## Escherichia coli ybgJ (Carboxyltransferase domain-containing protein)

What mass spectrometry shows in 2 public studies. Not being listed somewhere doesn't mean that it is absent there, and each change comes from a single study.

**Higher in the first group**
• fur deletion vs wild type, anaerobic growth — Escherichia coli K-12 MG1655 cells grown in MOPS glucose minimal medium — 3.7-fold (n=3)
• aerobic vs anaerobic growth, wild type — Escherichia coli K-12 MG1655 cells grown in MOPS glucose minimal medium — 3.8-fold (n=3)

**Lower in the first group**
• evolved K4Me1 vs K4e parental strain — engineered formatotrophic Escherichia coli K4 strains — 3-fold (n=3)